# Protein composition of human postmortem perirhinal cortex from control brains (rows 1–490 of 4906)

Perirhinal cortex (Brodmann area 35) was dissected from postmortem brains without Alzheimer's disease and analysed as whole-tissue lysate by label-free mass spectrometry. This region lies next to the entorhinal cortex and is affected during the limbic stages of Alzheimer's disease, and these samples were the controls for that comparison.

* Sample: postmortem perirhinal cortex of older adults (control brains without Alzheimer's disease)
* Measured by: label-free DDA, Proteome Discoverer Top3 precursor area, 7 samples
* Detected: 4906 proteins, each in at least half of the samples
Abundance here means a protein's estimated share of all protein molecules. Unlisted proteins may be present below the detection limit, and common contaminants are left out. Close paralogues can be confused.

Gene	Protein	Share (ppm)
ACTG1	Actin, cytoplasmic 2	23000
CNP	2',3'-cyclic-nucleotide 3'-phosphodiesterase	21000
ATP5F1A	ATP synthase F(1) complex subunit alpha, mitochondrial	14000
NEFL	Neurofilament light polypeptide	12000
CLTC	Clathrin heavy chain 1	12000
GNAO1	Guanine nucleotide-binding protein G(o) subunit alpha	10000
PEBP1	Phosphatidylethanolamine-binding protein 1	10000
STXBP1	Syntaxin-binding protein 1	9600
ATP5F1B	ATP synthase F(1) complex subunit beta, mitochondrial	9000
CKB	Creatine kinase B-type	8700
SYN1	Synapsin-1	8700
HK1	Hexokinase-1	8500
H4C1	Histone H4	8200
ALDOA	Fructose-bisphosphate aldolase A	8200
DPYSL2	Dihydropyrimidinase-related protein 2	8100
HSPA8	Heat shock cognate 71 kDa protein	7700
NEFM	Neurofilament medium polypeptide	7400
INA	Alpha-internexin	7200
ATP1A3	Sodium/potassium-transporting ATPase subunit alpha-3	6400
YWHAG	14-3-3 protein gamma	5900
YWHAZ	14-3-3 protein zeta/delta	5800
DYNC1H1	Cytoplasmic dynein 1 heavy chain 1	5500
UCHL1	Ubiquitin carboxyl-terminal hydrolase isozyme L1	5300
TPPP	Tubulin polymerization-promoting protein	5200
GFAP	Glial fibrillary acidic protein	4700
CALM3	Calmodulin-3	4700
ENO2	Gamma-enolase	4600
ALDOC	Fructose-bisphosphate aldolase C	4600
HSP90AA1	Heat shock protein HSP 90-alpha	4300
GAPDH	Glyceraldehyde-3-phosphate dehydrogenase	4300
CAMK2A	Calcium/calmodulin-dependent protein kinase type II subunit alpha	4100
CNTN1	Contactin-1	4100
PGAM1	Phosphoglycerate mutase 1	4100
NRGN	Neurogranin	4100
SIRPA	Tyrosine-protein phosphatase non-receptor type substrate 1	3900
VIM	Vimentin	3900
PPIA	Peptidyl-prolyl cis-trans isomerase A	3800
ATP6V1B2	V-type proton ATPase subunit B, brain isoform	3700
CKMT1A	Creatine kinase U-type, mitochondrial	3700
ATP6V1A	V-type proton ATPase catalytic subunit A	3700
SYP	Synaptophysin	3700
TUBA4A	Tubulin alpha-4A chain	3600
GOT2	Aspartate aminotransferase, mitochondrial	3500
ACO2	Aconitate hydratase, mitochondrial	3500
ENO1	Alpha-enolase	3500
GOT1	Aspartate aminotransferase, cytoplasmic	3500
GPI	Glucose-6-phosphate isomerase	3400
GDI1	Rab GDP dissociation inhibitor alpha	3400
IGSF8	Immunoglobulin superfamily member 8	3300
GNB1	Guanine nucleotide-binding protein G(I)/G(S)/G(T) subunit beta-1	3300
TNR	Tenascin-R	3300
LDHA	L-lactate dehydrogenase A chain	3200
ATP1B1	Sodium/potassium-transporting ATPase subunit beta-1	3200
USE1	Vesicle transport protein USE1	3100
FMNL2	Formin-like protein 2	3100
SOD1	Superoxide dismutase [Cu-Zn]	3100
NSF	Vesicle-fusing ATPase	3100
ATP1A2	Sodium/potassium-transporting ATPase subunit alpha-2	3100
CRYAB	Alpha-crystallin B chain	3100
YWHAE	14-3-3 protein epsilon	2900
SLC25A4	ADP/ATP translocase 1	2900
NME2	Nucleoside diphosphate kinase B	2800
PRDX2	Peroxiredoxin-2	2700
NCAM1	Neural cell adhesion molecule 1	2700
PALM	Paralemmin-1	2700
DHX9	ATP-dependent RNA helicase A	2700
ATP1A1	Sodium/potassium-transporting ATPase subunit alpha-1	2600
FSCN1	Fascin	2600
SMPD3	Sphingomyelin phosphodiesterase 3	2500
ATP5IF1	ATPase inhibitor, mitochondrial	2500
MAP1A	Microtubule-associated protein 1A	2500
TUBB2A	Tubulin beta-2A chain	2500
VCP	Transitional endoplasmic reticulum ATPase	2500
TUBB4A	Tubulin beta-4A chain	2500
MT-CO2	Cytochrome c oxidase subunit 2	2400
GLUD1	Glutamate dehydrogenase 1, mitochondrial	2400
UQCRC1	Cytochrome b-c1 complex subunit 1, mitochondrial	2300
NDUFS1	NADH-ubiquinone oxidoreductase 75 kDa subunit, mitochondrial	2300
BCAN	Brevican core protein	2300
ATP6V1E1	V-type proton ATPase subunit E 1	2200
SPTBN2	Spectrin beta chain, non-erythrocytic 2	2200
SV2A	Synaptic vesicle glycoprotein 2A	2200
ARHGDIA	Rho GDP-dissociation inhibitor 1	2100
SYN2	Synapsin-2	2100
MDH1	Malate dehydrogenase, cytoplasmic	2100
MAP2	Microtubule-associated protein 2	2000
CLDN11	Claudin-11	2000
YWHAQ	14-3-3 protein theta	2000
GLUL	Glutamine synthetase	2000
TRIM36	E3 ubiquitin-protein ligase TRIM36	2000
PKM	Pyruvate kinase PKM	2000
TKT	Transketolase	1900
PACSIN1	Protein kinase C and casein kinase substrate in neurons protein 1	1900
ANXA6	Annexin A6	1900
PYGB	Glycogen phosphorylase, brain form	1900
STMN1	Stathmin	1800
SLC25A6	ADP/ATP translocase 3	1800
APOE	Apolipoprotein E	1800
STX1A	Syntaxin-1A	1800
BSN	Protein bassoon	1800
PDHA1	Pyruvate dehydrogenase E1 component subunit alpha, somatic form, mitochondrial	1800
SH3GL2	Endophilin-A1	1800
AK5	Adenylate kinase isoenzyme 5	1700
MAP1B	Microtubule-associated protein 1B	1700
VCAN	Versican core protein	1700
HNRNPUL1	Heterogeneous nuclear ribonucleoprotein U-like protein 1	1700
SLC1A2	Excitatory amino acid transporter 2	1700
PFKP	ATP-dependent 6-phosphofructokinase, platelet type	1700
PPP3CA	Protein phosphatase 3 catalytic subunit alpha	1700
UBA1	Ubiquitin-like modifier-activating enzyme 1	1600
STX1B	Syntaxin-1B	1600
PHB2	Prohibitin-2	1600
MAPK1	Mitogen-activated protein kinase 1	1600
ADD1	Alpha-adducin	1600
NCAN	Neurocan core protein	1500
NCKAP1	Nck-associated protein 1	1500
FTL	Ferritin light chain	1500
MAP6	Microtubule-associated protein 6	1500
SDHA	Succinate dehydrogenase [ubiquinone] flavoprotein subunit, mitochondrial	1500
SCRN1	Secernin-1	1500
MYO5A	Unconventional myosin-Va	1400
ATP2B4	Plasma membrane calcium-transporting ATPase 4	1400
EPB41L3	Band 4.1-like protein 3	1400
SYNGR3	Synaptogyrin-3	1400
HSPA9	Stress-70 protein, mitochondrial	1400
CNTNAP1	Contactin-associated protein 1	1400
ACOT7	Cytosolic acyl coenzyme A thioester hydrolase	1400
CLTA	Clathrin light chain A	1400
CORO1A	Coronin-1A	1400
SLC25A5	ADP/ATP translocase 2	1400
IDH2	Isocitrate dehydrogenase [NADP], mitochondrial	1400
SEPTIN5	Septin-5	1300
CS	Citrate synthase, mitochondrial	1300
SPTBN1	Spectrin beta chain, non-erythrocytic 1	1300
HSPA1B	Heat shock 70 kDa protein 1B	1300
AP2A1	AP-2 complex subunit alpha-1	1300
PRDX6	Peroxiredoxin-6	1300
TUBB3	Tubulin beta-3 chain	1300
SLC1A3	Excitatory amino acid transporter 1	1300
KBTBD11	Kelch repeat and BTB domain-containing protein 11	1200
ICAM5	Intercellular adhesion molecule 5	1200
OXCT1	Succinyl-CoA:3-ketoacid coenzyme A transferase 1, mitochondrial	1200
HSPD1	60 kDa heat shock protein, mitochondrial	1200
HAPLN2	Hyaluronan and proteoglycan link protein 2	1200
TPM3	Tropomyosin alpha-3 chain	1200
ATP2A2	Sarcoplasmic/endoplasmic reticulum calcium ATPase 2	1200
OPA1	Dynamin-like GTPase OPA1, mitochondrial	1200
ATP6V1C1	V-type proton ATPase subunit C 1	1200
SEPTIN2	Septin-2	1200
AP2M1	AP-2 complex subunit mu	1200
TUBB4B	Tubulin beta-4B chain	1100
PFKM	ATP-dependent 6-phosphofructokinase, muscle type	1100
NCDN	Neurochondrin	1100
TUBB	Tubulin beta chain	1100
SEPTIN9	Septin-9	1100
WDR77	Methylosome protein WDR77	1100
RPS4X	Small ribosomal subunit protein eS4, X isoform	1100
AQP4	Aquaporin-4	1100
HSPA5	Endoplasmic reticulum chaperone BiP	1100
LANCL1	Glutathione S-transferase LANCL1	1000
CYC1	Cytochrome c1, heme protein, mitochondrial	1000
SRI	Sorcin	1000
MYH9	Myosin-9	1000
ADD2	Beta-adducin	1000
SLC25A11	Mitochondrial 2-oxoglutarate/malate carrier protein	1000
ATP6V1D	V-type proton ATPase subunit D	1000
TUBAL3	Tubulin alpha chain-like 3	1000
ACTR2	Actin-related protein 2	1000
IMMT	MICOS complex subunit MIC60	1000
DPP6	A-type potassium channel modulatory protein DPP6	1000
NEFH	Neurofilament heavy polypeptide	1000
SYNE1	Nesprin-1	1000
GPD2	Glycerol-3-phosphate dehydrogenase, mitochondrial	1000
ATP6V1G2	V-type proton ATPase subunit G 2	990
CLTB	Clathrin light chain B	980
PLXNB2	Plexin-B2	970
NPEPPS	Puromycin-sensitive aminopeptidase	960
FLOT1	Flotillin-1	950
CRYM	Ketimine reductase mu-crystallin	950
CCT3	T-complex protein 1 subunit gamma	950
NDUFV1	NADH dehydrogenase [ubiquinone] flavoprotein 1, mitochondrial	940
SGSH	N-sulphoglucosamine sulphohydrolase	940
SNAP91	Clathrin coat assembly protein AP180	940
HSP90AB1	Heat shock protein HSP 90-beta	930
ALDH2	Aldehyde dehydrogenase, mitochondrial	920
SPTAN1	Spectrin alpha chain, non-erythrocytic 1	910
CHCHD3	MICOS complex subunit MIC19	910
ALDH5A1	Succinate-semialdehyde dehydrogenase, mitochondrial	910
FTH1	Ferritin heavy chain	900
SLC17A7	Vesicular glutamate transporter 1	900
PGK1	Phosphoglycerate kinase 1	900
PPP2R1A	Serine/threonine-protein phosphatase 2A 65 kDa regulatory subunit A alpha isoform	900
MAOB	Amine oxidase [flavin-containing] B	900
USP5	Ubiquitin carboxyl-terminal hydrolase 5	890
FASN	Fatty acid synthase	890
GDA	Guanine deaminase	880
MSN	Moesin	880
CRMP1	Dihydropyrimidinase-related protein 1	880
PHB1	Prohibitin 1	880
PURA	Transcriptional activator protein Pur-alpha	870
UBE2N	Ubiquitin-conjugating enzyme E2 N	860
ANK2	Ankyrin-2	840
TF	Serotransferrin	840
TCP1	T-complex protein 1 subunit alpha	840
ALDH7A1	Alpha-aminoadipic semialdehyde dehydrogenase	830
AARS1	Alanine--tRNA ligase, cytoplasmic	830
LMNB2	Lamin-B2	820
PRDX3	Thioredoxin-dependent peroxide reductase, mitochondrial	820
HSPA2	Heat shock-related 70 kDa protein 2	820
COX5A	Cytochrome c oxidase subunit 5A, mitochondrial	810
GPM6A	Neuronal membrane glycoprotein M6-a	810
CTSD	Cathepsin D	810
UQCRC2	Cytochrome b-c1 complex subunit 2, mitochondrial	800
PDXP	Chronophin	800
LSAMP	Limbic system-associated membrane protein	800
PRRT2	Proline-rich transmembrane protein 2	790
RAB10	Ras-related protein Rab-10	790
METAP2	Methionine aminopeptidase 2	780
RAN	GTP-binding nuclear protein Ran	770
ABAT	4-aminobutyrate aminotransferase, mitochondrial	770
DPYSL5	Dihydropyrimidinase-related protein 5	770
AP2S1	AP-2 complex subunit sigma	760
OTUB1	Ubiquitin thioesterase OTUB1	760
PARK7	Parkinson disease protein 7	760
CADM3	Cell adhesion molecule 3	760
NAPB	Beta-soluble NSF attachment protein	750
HNRNPK	Heterogeneous nuclear ribonucleoprotein K	750
PCSK1N	ProSAAS	740
CBR1	Carbonyl reductase [NADPH] 1	740
ELP3	Elongator complex protein 3	740
SLC25A12	Electrogenic aspartate/glutamate antiporter SLC25A12, mitochondrial	740
ATP6V1H	V-type proton ATPase subunit H	740
PYGM	Glycogen phosphorylase, muscle form	730
CYFIP2	Cytoplasmic FMR1-interacting protein 2	720
TUFM	Elongation factor Tu, mitochondrial	720
ATP1B2	Sodium/potassium-transporting ATPase subunit beta-2	720
L1CAM	Neural cell adhesion molecule L1	720
DBN1	Drebrin	720
NPTX1	Neuronal pentraxin-1	720
ANXA5	Annexin A5	720
PDIA3	Protein disulfide-isomerase A3	720
GNB2	Guanine nucleotide-binding protein G(I)/G(S)/G(T) subunit beta-2	710
EZR	Ezrin	710
CAPN1	Calpain-1 catalytic subunit	700
NDUFS3	NADH dehydrogenase [ubiquinone] iron-sulfur protein 3, mitochondrial	700
HNRNPA2B1	Heterogeneous nuclear ribonucleoproteins A2/B1	700
UQCRH	Cytochrome b-c1 complex subunit 6, mitochondrial	690
NIPSNAP1	Protein NipSnap homolog 1	680
COL1A2	Collagen alpha-2(I) chain	680
NCAM2	Neural cell adhesion molecule 2	680
RHOB	Rho-related GTP-binding protein RhoB	680
CCT2	T-complex protein 1 subunit beta	670
PHF24	PHD finger protein 24	670
PCYT2	Ethanolamine-phosphate cytidylyltransferase	670
HSPB1	Heat shock protein beta-1	670
PLCB1	1-phosphatidylinositol 4,5-bisphosphate phosphodiesterase beta-1	670
AHCYL1	S-adenosylhomocysteine hydrolase-like protein 1	660
COX6C	Cytochrome c oxidase subunit 6C	660
SYNGAP1	Ras/Rap GTPase-activating protein SynGAP	660
GLS	Glutaminase kidney isoform, mitochondrial	650
OPCML	Opioid-binding protein/cell adhesion molecule	650
HSPH1	Heat shock protein 105 kDa	650
NDUFA9	NADH dehydrogenase [ubiquinone] 1 alpha subcomplex subunit 9, mitochondrial	650
ATP8A1	Phospholipid-transporting ATPase IA	650
NPTN	Neuroplastin	650
CCT6A	T-complex protein 1 subunit zeta	650
TRAP1	Heat shock protein 75 kDa, mitochondrial	650
CCT4	T-complex protein 1 subunit delta	640
SLC12A5	Solute carrier family 12 member 5	640
ARPC2	Actin-related protein 2/3 complex subunit 2	640
HUWE1	E3 ubiquitin-protein ligase HUWE1	640
IDH3A	Isocitrate dehydrogenase [NAD] subunit alpha, mitochondrial	640
ADD3	Gamma-adducin	640
SEPTIN11	Septin-11	640
PHGDH	D-3-phosphoglycerate dehydrogenase	630
NDUFS2	NADH dehydrogenase [ubiquinone] iron-sulfur protein 2, mitochondrial	630
SNRNP200	U5 small nuclear ribonucleoprotein 200 kDa helicase	630
PCMT1	Protein-L-isoaspartate(D-aspartate) O-methyltransferase	630
CLU	Clusterin	630
CFL1	Cofilin-1	620
CACNA2D1	Voltage-dependent calcium channel subunit alpha-2/delta-1	620
NEGR1	Neuronal growth regulator 1	620
DLST	Dihydrolipoyllysine-residue succinyltransferase component of 2-oxoglutarate dehydrogenase complex, mitochondrial	610
PGM2L1	Glucose 1,6-bisphosphate synthase	610
TMOD2	Tropomodulin-2	610
DLD	Dihydrolipoyl dehydrogenase, mitochondrial	610
CAP2	Adenylyl cyclase-associated protein 2	610
DLG4	Disks large homolog 4	610
HSD17B4	Peroxisomal multifunctional enzyme type 2	610
STIP1	Stress-induced-phosphoprotein 1	600
ETFB	Electron transfer flavoprotein subunit beta	600
SEC14L2	SEC14-like protein 2	600
VPS35	Vacuolar protein sorting-associated protein 35	600
RBP4	Retinol-binding protein 4	590
PRKAR2B	cAMP-dependent protein kinase type II-beta regulatory subunit	590
MAP7D2	MAP7 domain-containing protein 2	590
ATP6AP1	V-type proton ATPase subunit S1	590
TSPAN7	Tetraspanin-7	580
SH3BGRL3	SH3 domain-binding glutamic acid-rich-like protein 3	580
CAND1	Cullin-associated NEDD8-dissociated protein 1	580
PTPRZ1	Receptor-type tyrosine-protein phosphatase zeta	580
SLC2A3	Solute carrier family 2, facilitated glucose transporter member 3	580
PC	Pyruvate carboxylase, mitochondrial	580
PSMG2	Proteasome assembly chaperone 2	570
DPYSL3	Dihydropyrimidinase-related protein 3	570
RPH3A	Rabphilin-3A	570
ALDH9A1	4-trimethylaminobutyraldehyde dehydrogenase	570
LRP1	Prolow-density lipoprotein receptor-related protein 1	570
PPFIA3	Liprin-alpha-3	570
KIF1B	Kinesin-like protein KIF1B	560
DMXL2	DmX-like protein 2	560
CPNE6	Copine-6	560
SLC25A3	Solute carrier family 25 member 3	560
SLC3A2	Amino acid transporter heavy chain SLC3A2	560
CTNNB1	Catenin beta-1	560
SFXN1	Sideroflexin-1	550
SIRT2	NAD-dependent protein deacetylase sirtuin-2	550
HNRNPM	Heterogeneous nuclear ribonucleoprotein M	550
MAPK3	Mitogen-activated protein kinase 3	550
PDXK	Pyridoxal kinase	550
NDUFA2	NADH dehydrogenase [ubiquinone] 1 alpha subcomplex subunit 2	540
HINT1	Adenosine 5'-monophosphoramidase HINT1	540
RTN3	Reticulon-3	540
PSAT1	Phosphoserine aminotransferase	540
LAP3	Cytosol aminopeptidase	540
PPP3CB	Serine/threonine-protein phosphatase 2B catalytic subunit beta isoform	530
NDUFB9	NADH dehydrogenase [ubiquinone] 1 beta subcomplex subunit 9	530
SBDS	Ribosome maturation protein SBDS	520
LANCL2	LanC-like protein 2	520
HSPG2	Basement membrane-specific heparan sulfate proteoglycan core protein	520
MDH2	Malate dehydrogenase, mitochondrial	520
AK1	Adenylate kinase isoenzyme 1	520
ALDH4A1	Delta-1-pyrroline-5-carboxylate dehydrogenase, mitochondrial	520
OMG	Oligodendrocyte-myelin glycoprotein	520
WDR1	WD repeat-containing protein 1	520
IDH3B	Isocitrate dehydrogenase [NAD] subunit beta, mitochondrial	520
NIPSNAP2	Protein NipSnap homolog 2	520
MYH14	Myosin-14	510
NDUFB4	NADH dehydrogenase [ubiquinone] 1 beta subcomplex subunit 4	510
HADHB	Trifunctional enzyme subunit beta, mitochondrial	510
NDUFB5	NADH dehydrogenase [ubiquinone] 1 beta subcomplex subunit 5, mitochondrial	510
PPP2CB	Serine/threonine-protein phosphatase 2A catalytic subunit beta isoform	510
GDI2	Rab GDP dissociation inhibitor beta	510
ARPC4	Actin-related protein 2/3 complex subunit 4	510
GAP43	Neuromodulin	510
SFXN3	Sideroflexin-3	510
HSPA12A	Heat shock 70 kDa protein 12A	510
SLC8A2	Sodium/calcium exchanger 2	500
VCL	Vinculin	500
NDUFB10	NADH dehydrogenase [ubiquinone] 1 beta subcomplex subunit 10	500
SBF1	Myotubularin-related protein 5	500
TLN2	Talin-2	500
HSP90B1	Endoplasmin	500
TPP1	Tripeptidyl-peptidase 1	500
APMAP	Adipocyte plasma membrane-associated protein	490
CTNND2	Catenin delta-2	490
GSTM3	Glutathione S-transferase Mu 3	490
EPHX1	Epoxide hydrolase 1	490
RPL8	Large ribosomal subunit protein uL2	490
PPP1R7	Protein phosphatase 1 regulatory subunit 7	490
NHERF1	Na(+)/H(+) exchange regulatory cofactor NHE-RF1	490
RNH1	Ribonuclease inhibitor	480
RAC1	Ras-related C3 botulinum toxin substrate 1	480
IDH3G	Isocitrate dehydrogenase [NAD] subunit gamma, mitochondrial	480
GSTO1	Glutathione S-transferase omega-1	480
FGA	Fibrinogen alpha chain	480
ATP5PB	ATP synthase peripheral stalk subunit b, mitochondrial	470
WASF1	Actin-binding protein WASF1	470
RPS6	Small ribosomal subunit protein eS6	470
CADM1	Cell adhesion molecule 1	470
VARS1	Valine--tRNA ligase	470
ATP6V0D1	V-type proton ATPase subunit d 1	470
PFKL	ATP-dependent 6-phosphofructokinase, liver type	470
NDUFA12	NADH dehydrogenase [ubiquinone] 1 alpha subcomplex subunit 12	460
SEPTIN3	Neuronal-specific septin-3	460
CCT7	T-complex protein 1 subunit eta	460
APEH	Acylamino-acid-releasing enzyme	460
FARSB	Phenylalanine--tRNA ligase beta subunit	460
LAMB2	Laminin subunit beta-2	460
EEF1G	Elongation factor 1-gamma	460
CLIP2	CAP-Gly domain-containing linker protein 2	460
TUBA1A	Tubulin alpha-1A chain	460
MYO18A	Unconventional myosin-XVIIIa	450
ACTN2	Alpha-actinin-2	450
DEFA1	Neutrophil defensin 1	450
AFG3L2	Mitochondrial inner membrane m-AAA protease component AFG3L2	450
SRSF1	Serine/arginine-rich splicing factor 1	440
ATP5ME	ATP synthase F(0) complex subunit e, mitochondrial	440
PGRMC1	Membrane-associated progesterone receptor component 1	440
SSBP1	Single-stranded DNA-binding protein, mitochondrial	440
DDAH1	N(G),N(G)-dimethylarginine dimethylaminohydrolase 1	440
PPIB	Peptidyl-prolyl cis-trans isomerase B	440
AKR7A2	Aflatoxin B1 aldehyde reductase member 2	440
MTCL3	Microtubule cross-linking factor 3	430
C3	Complement C3	430
ARHGEF2	Rho guanine nucleotide exchange factor 2	430
RPL13	Large ribosomal subunit protein eL13	430
RAB7A	Ras-related protein Rab-7a	430
ACLY	ATP-citrate synthase	430
PTGES3	Prostaglandin E synthase 3	430
RPL7	Large ribosomal subunit protein uL30	430
VAMP2	Vesicle-associated membrane protein 2	430
IGSF9B	Protein turtle homolog B	430
HAPLN1	Hyaluronan and proteoglycan link protein 1	430
ARL6IP5	PRA1 family protein 3	430
FLOT2	Flotillin-2	430
RAB2A	Ras-related protein Rab-2A	420
EIF4H	Eukaryotic translation initiation factor 4H	420
PDHB	Pyruvate dehydrogenase E1 component subunit beta, mitochondrial	420
CAPZA2	F-actin-capping protein subunit alpha-2	420
IQSEC1	IQ motif and SEC7 domain-containing protein 1	420
DCAKD	Dephospho-CoA kinase domain-containing protein	420
MATR3	Matrin-3	420
GNAI1	Guanine nucleotide-binding protein G(i) subunit alpha-1	420
SH3GL3	Endophilin-A3	420
PDCD6IP	Programmed cell death 6-interacting protein	420
PLP1	Myelin proteolipid protein	420
PGM1	Phosphoglucomutase-1	420
CAMK2D	Calcium/calmodulin-dependent protein kinase type II subunit delta	410
DCTN2	Dynactin subunit 2	410
HNRNPU	Heterogeneous nuclear ribonucleoprotein U	410
SFPQ	Splicing factor, proline- and glutamine-rich	410
SLC4A4	Electrogenic sodium bicarbonate cotransporter 1	410
SEZ6L2	Seizure 6-like protein 2	410
ATP5F1E	ATP synthase F(1) complex subunit epsilon, mitochondrial	410
BLVRB	Flavin reductase (NADPH)	410
NRCAM	Neuronal cell adhesion molecule	400
RPL4	Large ribosomal subunit protein uL4	400
CAMK2B	Calcium/calmodulin-dependent protein kinase type II subunit beta	400
PHYHIP	Phytanoyl-CoA hydroxylase-interacting protein	400
PFN2	Profilin-2	400
NDUFA13	NADH dehydrogenase [ubiquinone] 1 alpha subcomplex subunit 13	400
CUL3	Cullin-3	400
ATP2B1	Plasma membrane calcium-transporting ATPase 1	400
RPL19	Large ribosomal subunit protein eL19	390
COX5B	Cytochrome c oxidase subunit 5B, mitochondrial	390
SLC25A22	Mitochondrial glutamate carrier 1	390
SRCIN1	SRC kinase signaling inhibitor 1	390
RHOA	Transforming protein RhoA	390
HNRNPC	Heterogeneous nuclear ribonucleoproteins C1/C2	390
FGB	Fibrinogen beta chain	390
RAB1B	Ras-related protein Rab-1B	390
DNAJC6	Auxilin	390
COX6B1	Cytochrome c oxidase subunit 6B1	390
KPNB1	Importin subunit beta-1	390
OGDH	2-oxoglutarate dehydrogenase complex component E1	390
XRCC6	X-ray repair cross-complementing protein 6	380
RDX	Radixin	380
SV2B	Synaptic vesicle glycoprotein 2B	380
RAB35	Ras-related protein Rab-35	380
DSTN	Destrin	380
PADI2	Protein-arginine deiminase type-2	380
SHANK3	SH3 and multiple ankyrin repeat domains protein 3	380
RPS9	Small ribosomal subunit protein uS4	380
VAPA	Vesicle-associated membrane protein-associated protein A	380
LYNX1	Ly-6/neurotoxin-like protein 1	380
DPYSL4	Dihydropyrimidinase-related protein 4	380
OCRL	Inositol polyphosphate 5-phosphatase OCRL	380
EPN1	Epsin-1	370
TBCD	Tubulin-specific chaperone D	370
FH	Fumarate hydratase, mitochondrial	370
PRKCA	Protein kinase C alpha type	370
OXR1	Oxidation resistance protein 1	370
ARRB1	Beta-arrestin-1	370
CADM4	Cell adhesion molecule 4	370
NCOA7	Nuclear receptor coactivator 7	360
TMEM126A	Transmembrane protein 126A	360
CNTNAP2	Contactin-associated protein-like 2	360
EIF4B	Eukaryotic translation initiation factor 4B	360
CNDP2	Cytosolic non-specific dipeptidase	360
NDUFS7	NADH dehydrogenase [ubiquinone] iron-sulfur protein 7, mitochondrial	360
RPS3	Small ribosomal subunit protein uS3	360
RPL10	Large ribosomal subunit protein uL16	360
LETM1	Mitochondrial proton/calcium exchanger protein	360
FHL1	Four and a half LIM domains protein 1	350
ROCK2	Rho-associated protein kinase 2	350
PLXNA1	Plexin-A1	350
ACTR3	Actin-related protein 3	350
RPS28	Small ribosomal subunit protein eS28	350
DMTN	Dematin	350
DDTL	D-dopachrome decarboxylase-like protein	350
HAGH	Hydroxyacylglutathione hydrolase, mitochondrial	350
SPTBN4	Spectrin beta chain, non-erythrocytic 4	350
CANX	Calnexin	350
TAGLN3	Transgelin-3	350
MGST3	Glutathione S-transferase 3, mitochondrial	350
TOLLIP	Toll-interacting protein	350
CDC37	Hsp90 co-chaperone Cdc37	350
PRNP	Major prion protein	350
FARSA	Phenylalanine--tRNA ligase alpha subunit	340

Cytoskeletal, energy-metabolism and synaptic proteins dominate, with the myelin enzyme CNP, neurofilaments, synapsin-1, synaptophysin and neurogranin all high. The astrocyte marker GFAP and vimentin are also prominent.